Title: Isoc1 (Isochorismatase domain-containing protein 1) in Rattus norvegicus

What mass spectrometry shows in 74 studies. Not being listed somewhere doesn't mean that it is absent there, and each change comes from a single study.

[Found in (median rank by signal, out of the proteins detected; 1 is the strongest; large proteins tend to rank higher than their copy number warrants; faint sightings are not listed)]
  cultured neuronal cells	no. 150 of 6300 (1 study)
  PC12 cells	no. 430 of 3600 (3 studies, 150 to 560)
  cerebellar white matter	no. 560 of 4900 (1 study)
  trigeminal ganglion	no. 560 of 4800 (1 study)
  kidney tubules	no. 940 of 5900 (1 study)
  left atrium	no. 940 of 5600 (1 study)
  spinal cord	no. 940 of 5500 (4 studies, 520 to 2600)
  ovary	no. 710 of 2400 (1 study)
  right atrium	no. 1100 of 5700 (1 study)
  kidney	no. 950 of 4000 (6 studies, 810 to 1300)
  submandibular gland	no. 1100 of 4700 (1 study)
  prostate	no. 970 of 3900 (1 study)
  cerebellum molecular layer	no. 1100 of 5100 (1 study)
  right ventricle	no. 1100 of 5300 (1 study)
  liver	no. 850 of 2800 (11 studies, middle half 770 to 1000)
  left ventricle	no. 1200 of 5400 (1 study)
  heart ventricle	no. 760 of 2100 (1 study)
  bronchoalveolar lavage fluid	no. 560 of 1100 (1 study)
  heart left ventricle	no. 1000 of 3400 (3 studies, 940 to 1400)
  heart	no. 1100 of 4000 (9 studies, middle half 1100 to 1300)
  INS-1E cells	no. 1500 of 6300 (2 studies, 1400 to 1600)
  spinal dorsal horn	no. 780 of 1700 (1 study)
  lateral septum	no. 1200 of 3800 (1 study)
  INS-1 cells	no. 1400 of 5000 (1 study)
  cochlea	no. 870 of 2000 (1 study)
  urine	no. 870 of 1900 (1 study)
  glomerulus	no. 1800 of 6200 (1 study)
  cortical neurons	no. 1500 of 4700 (1 study)
  primary hepatocytes	no. 1100 of 2200 (1 study)
  testis	no. 1400 of 3000 (4 studies, 1400 to 1500)
  colon	no. 1100 of 1800 (1 study)
  brain	no. 1500 of 3000 (8 studies, middle half 1100 to 1700)
  muscle	no. 1000 of 1400 (1 study)
  cerebral cortex	no. 1700 of 3900 (1 study)
  lung	no. 2000 of 5100 (3 studies, 1900 to 2900)
  skeletal muscle	no. 1700 of 3400 (1 study)
  RCS cells	no. 1700 of 3400 (1 study)
  hippocampus	no. 2000 of 4600 (8 studies, middle half 1400 to 2200)
  neocortex	no. 1700 of 3300 (1 study)
  cardiomyocytes	no. 1800 of 3500 (2 studies, 760 to 2900)
  spleen	no. 1700 of 2600 (1 study)
  INS-1 832/13 cells	no. 1800 of 3200 (1 study)
  nucleus accumbens	no. 2600 of 5900 (2 studies, 2400 to 2900)
  medial amygdala	no. 2300 of 4500 (1 study)
  frontal cortex	no. 2700 of 5800 (2 studies, 1800 to 3600)
  thymus	no. 2200 of 3800 (1 study)
  medial prefrontal cortex	no. 2600 of 4500 (1 study)

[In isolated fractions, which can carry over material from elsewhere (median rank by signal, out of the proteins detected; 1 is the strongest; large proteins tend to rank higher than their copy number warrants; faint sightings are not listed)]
  cultured neuronal cells, culture medium	no. 140 of 2900 (1 study)
  PC12 cells, culture medium	no. 280 of 1600 (2 studies, 260 to 310)
  INS-1E cells, cytoplasm	no. 720 of 6800 (1 study)
  juxtamedullary renal cortex, depleted of abundant proteins	no. 360 of 1500 (1 study)
  outer renal cortex, depleted of abundant proteins	no. 370 of 1500 (1 study)

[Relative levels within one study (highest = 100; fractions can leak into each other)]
  liver 100, kidney 71, heart 37, testis 34, down to lung 14
  kidney 100, testis 43, skeletal muscle 33, lung 26
  fractions of INS-1E cells: cytoplasm 100, whole 34, membranes 3, nucleus 3

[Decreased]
  Tbx18 transduction vs GFP transduction, in neonatal rat ventricular myocytes in culture: 1.9x (n=5)

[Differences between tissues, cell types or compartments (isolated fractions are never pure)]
  cytoplasm vs total lysate, in Rattus norvegicus INS-1E cells: 2.3x higher (n=3)
  membrane fraction vs total lysate, in Rattus norvegicus INS-1E cells: 13x lower (n=3)
  nucleus vs total lysate, in Rattus norvegicus INS-1E cells: 14x lower (n=3)
  kidney vs lung, in Rattus norvegicus: 5.2x higher (n=8, technical repeats)
  liver vs brain, in Rattus norvegicus: 3.5x higher (n=8, technical repeats)
  lung vs kidney, in Rattus norvegicus: 4.1x lower (n=4)
  skeletal muscle vs liver, both fresh frozen, in Rattus norvegicus: 2.5x lower (n=4)
  leg muscle vs kidney, in Rattus norvegicus: 2.7x lower (n=4)
  testis vs liver, both fresh frozen, in Rattus norvegicus: 3.1x lower (n=4)
  testis vs kidney, in Rattus norvegicus: 2.3x lower (n=4)